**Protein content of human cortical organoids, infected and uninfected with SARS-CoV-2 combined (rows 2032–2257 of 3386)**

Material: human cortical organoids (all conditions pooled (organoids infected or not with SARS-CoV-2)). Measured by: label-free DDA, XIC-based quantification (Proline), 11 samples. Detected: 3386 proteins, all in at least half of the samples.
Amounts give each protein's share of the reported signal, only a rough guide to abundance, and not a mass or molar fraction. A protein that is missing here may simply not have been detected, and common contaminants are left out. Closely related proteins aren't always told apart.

| gene | abundance (ppm) | detected in |
| --- | --- | --- |
| SMAP1 | 39 | 11/11 |
| GAR1 | 39 | 11/11 |
| CAMK2G | 39 | 11/11 |
| TSFM | 39 | 11/11 |
| GOLT1B | 39 | 11/11 |
| OSBPL11 | 39 | 11/11 |
| EFHD2 | 39 | 11/11 |
| CLPTM1 | 39 | 11/11 |
| DUT | 39 | 11/11 |
| AIP | 39 | 11/11 |
| IPO4 | 39 | 11/11 |
| CHN1 | 39 | 11/11 |
| RER1 | 38 | 11/11 |
| LSM12 | 38 | 11/11 |
| SBDS | 38 | 11/11 |
| UBXN4 | 38 | 11/11 |
| FIP1L1 | 38 | 11/11 |
| LACTB2 | 38 | 11/11 |
| YTHDC1 | 38 | 11/11 |
| ACAD8 | 38 | 11/11 |
| LARP7 | 38 | 11/11 |
| MCCC1 | 38 | 11/11 |
| QRICH1 | 38 | 11/11 |
| PPP2R5C | 38 | 11/11 |
| RBM15 | 37 | 11/11 |
| ASH2L | 37 | 11/11 |
| SMYD3 | 37 | 11/11 |
| PRPSAP1 | 37 | 11/11 |
| TERF2IP | 37 | 11/11 |
| PURB | 37 | 11/11 |
| DYNLT1 | 37 | 11/11 |
| PRPS2 | 37 | 11/11 |
| DRAP1 | 37 | 11/11 |
| LRSAM1 | 37 | 11/11 |
| RPS28 | 37 | 11/11 |
| RRM2B | 37 | 11/11 |
| CLIP2 | 37 | 11/11 |
| RPRD1A | 37 | 11/11 |
| DTYMK | 37 | 11/11 |
| GPCPD1 | 37 | 11/11 |
| GTF3C5 | 37 | 11/11 |
| HLA-A | 37 | 11/11 |
| CSNK1A1 | 37 | 11/11 |
| DIS3L2 | 36 | 11/11 |
| MEIS2 | 36 | 10/11 |
| ARPC5 | 36 | 11/11 |
| TGM2 | 36 | 6/11 |
| UCHL3 | 36 | 11/11 |
| RFC4 | 36 | 11/11 |
| MYO18A | 36 | 11/11 |
| POLR2E | 36 | 11/11 |
| NTPCR | 36 | 11/11 |
| SLC39A7 | 36 | 10/11 |
| SLC33A1 | 36 | 11/11 |
| USP24 | 36 | 11/11 |
| RBM17 | 36 | 11/11 |
| MARK1 | 36 | 11/11 |
| RRP1B | 36 | 11/11 |
| ATP1B2 | 36 | 11/11 |
| YES1 | 36 | 11/11 |
| POLR2C | 36 | 11/11 |
| GABRA3 | 36 | 11/11 |
| CHLSN | 36 | 11/11 |
| PCYT1A | 36 | 11/11 |
| GCLC | 35 | 11/11 |
| RABGGTA | 35 | 11/11 |
| TFCP2 | 35 | 11/11 |
| SEC24B | 35 | 11/11 |
| CLPX | 35 | 11/11 |
| MARK3 | 35 | 11/11 |
| PXN | 35 | 11/11 |
| PDE1A | 35 | 11/11 |
| STXBP3 | 35 | 11/11 |
| FAHD1 | 35 | 11/11 |
| STRIP1 | 35 | 11/11 |
| RABL2A | 35 | 11/11 |
| CBL | 35 | 11/11 |
| RPS26 | 35 | 11/11 |
| LRRC4B | 35 | 11/11 |
| TFAM | 35 | 11/11 |
| TUSC3 | 35 | 11/11 |
| PTGES2 | 35 | 11/11 |
| ATP5F1D | 35 | 11/11 |
| POLDIP2 | 35 | 11/11 |
| FBXO21 | 35 | 11/11 |
| IDH3G | 35 | 11/11 |
| BTF3L4 | 35 | 11/11 |
| RPL36 | 35 | 11/11 |
| VPS25 | 35 | 11/11 |
| ARHGAP35 | 34 | 11/11 |
| SYNJ1 | 34 | 11/11 |
| BCAM | 34 | 11/11 |
| GSTA4 | 34 | 11/11 |
| NT5C | 34 | 11/11 |
| INPP4A | 34 | 11/11 |
| EBP | 34 | 11/11 |
| VCAN | 34 | 11/11 |
| DARS2 | 34 | 11/11 |
| STRN3 | 34 | 11/11 |
| SCYL1 | 34 | 11/11 |
| GCA | 34 | 11/11 |
| VPS36 | 34 | 11/11 |
| NIFK | 34 | 11/11 |
| HMGCL | 34 | 11/11 |
| RPLP1 | 34 | 11/11 |
| METAP1 | 34 | 11/11 |
| WASF1 | 34 | 10/11 |
| NUP133 | 34 | 11/11 |
| NUDT2 | 34 | 11/11 |
| COX15 | 34 | 11/11 |
| TMEM11 | 34 | 11/11 |
| LDB3 | 34 | 10/11 |
| VPS33A | 34 | 11/11 |
| CNN2 | 33 | 11/11 |
| MRPS22 | 33 | 11/11 |
| NIBAN2 | 33 | 11/11 |
| KPNA6 | 33 | 11/11 |
| GMPR2 | 33 | 11/11 |
| CPT1A | 33 | 11/11 |
| SLC1A5 | 33 | 11/11 |
| THOC2 | 33 | 11/11 |
| NDUFV2 | 33 | 11/11 |
| ADPGK | 33 | 11/11 |
| THOC5 | 33 | 11/11 |
| CAMK1D | 33 | 11/11 |
| ISOC2 | 33 | 11/11 |
| FKBP1A | 33 | 11/11 |
| ARFIP2 | 33 | 11/11 |
| DHTKD1 | 33 | 11/11 |
| LARS2 | 33 | 11/11 |
| TSPAN6 | 33 | 11/11 |
| LDAH | 33 | 11/11 |
| MFGE8 | 33 | 11/11 |
| VKORC1L1 | 33 | 11/11 |
| NDUFB11 | 33 | 11/11 |
| AGFG1 | 33 | 11/11 |
| GNE | 33 | 11/11 |
| ADNP | 32 | 11/11 |
| CCNY | 32 | 11/11 |
| PIN1 | 32 | 11/11 |
| STX5 | 32 | 11/11 |
| CPSF2 | 32 | 11/11 |
| POLR1C | 32 | 11/11 |
| PLBD2 | 32 | 11/11 |
| CNPY2 | 32 | 11/11 |
| MYDGF | 32 | 11/11 |
| THOC3 | 32 | 11/11 |
| INTS3 | 32 | 11/11 |
| TPBG | 32 | 11/11 |
| FKBP2 | 32 | 10/11 |
| MRPS34 | 32 | 11/11 |
| OCIAD2 | 32 | 11/11 |
| NGLY1 | 32 | 11/11 |
| RHOB | 32 | 10/11 |
| FAM169A | 32 | 11/11 |
| SYN3 | 32 | 11/11 |
| MINPP1 | 32 | 11/11 |
| MBD3 | 31 | 11/11 |
| ATXN2L | 31 | 11/11 |
| NUP37 | 31 | 11/11 |
| NUDT12 | 31 | 11/11 |
| TOR1A | 31 | 11/11 |
| TRAM1 | 31 | 11/11 |
| LRCH2 | 31 | 11/11 |
| GAMT | 31 | 11/11 |
| TERF2 | 31 | 11/11 |
| WFS1 | 31 | 11/11 |
| MAPRE3 | 31 | 11/11 |
| SNX12 | 31 | 11/11 |
| TMEM205 | 31 | 11/11 |
| CERT1 | 31 | 11/11 |
| RAP2B | 31 | 11/11 |
| MT-ND2 | 31 | 11/11 |
| IGFBP2 | 31 | 11/11 |
| NME3 | 31 | 11/11 |
| PNKP | 31 | 11/11 |
| NSUN2 | 31 | 11/11 |
| RIDA | 31 | 11/11 |
| GRPEL1 | 31 | 11/11 |
| UBFD1 | 31 | 11/11 |
| SRSF11 | 30 | 11/11 |
| TRIM3 | 30 | 11/11 |
| SEC14L2 | 30 | 11/11 |
| AAMP | 30 | 11/11 |
| ACTL6B | 30 | 10/11 |
| MARCKSL1 | 30 | 11/11 |
| ABHD11 | 30 | 11/11 |
| UBE2D3 | 30 | 11/11 |
| LSM2 | 30 | 10/11 |
| DNMT3A | 30 | 11/11 |
| PHIP | 30 | 11/11 |
| CCDC93 | 30 | 11/11 |
| FUCA2 | 30 | 11/11 |
| RUFY1 | 30 | 11/11 |
| RABL6 | 30 | 11/11 |
| RAB8A | 30 | 11/11 |
| EGLN1 | 30 | 11/11 |
| MYH7 | 30 | 11/11 |
| SH3BGRL3 | 30 | 11/11 |
| TP53I11 | 30 | 11/11 |
| BAG5 | 30 | 11/11 |
| DCP1A | 30 | 11/11 |
| IFT25 | 29 | 11/11 |
| POLR2A | 29 | 11/11 |
| ATP13A1 | 29 | 11/11 |
| ATP5ME | 29 | 11/11 |
| MRPL37 | 29 | 11/11 |
| SYAP1 | 29 | 11/11 |
| DHX36 | 29 | 11/11 |
| MOB1A | 29 | 11/11 |
| MAP4K4 | 29 | 11/11 |
| ZNF22 | 29 | 11/11 |
| TM9SF4 | 29 | 11/11 |
| L2HGDH | 29 | 11/11 |
| LRRC57 | 29 | 11/11 |
| PTK2 | 29 | 11/11 |
| RRAS2 | 29 | 11/11 |
| COPS8 | 29 | 11/11 |
| PRR36 | 29 | 11/11 |
| ARVCF | 29 | 11/11 |
| PDPK1 | 29 | 11/11 |
| TBC1D17 | 29 | 11/11 |
| GATAD2A | 29 | 11/11 |
| CHMP6 | 29 | 11/11 |
| RAB6A | 29 | 11/11 |
| PAF1 | 29 | 11/11 |